**N-Acetyl-1-methylhistidine**

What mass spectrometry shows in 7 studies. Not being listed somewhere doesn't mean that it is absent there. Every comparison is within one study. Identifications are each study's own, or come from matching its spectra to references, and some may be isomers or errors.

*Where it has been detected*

blood serum (Homo sapiens): 2 studies
blood plasma (Mus musculus): 2 studies
blood serum (Homo sapiens with Plasmodium falciparum): 1 study
urine (Homo sapiens): 1 study
cecal contents (Mus musculus): 1 study
cecal contents (Mus musculus with Clostridioides difficile): 1 study
feces (Mus musculus): 1 study
hippocampus (Rattus norvegicus): 1 study

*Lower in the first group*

30 h after C. difficile challenge vs before challenge, in cecal content of cefoperazone-treated adult C57BL/6 mice: 4.9x (n=7)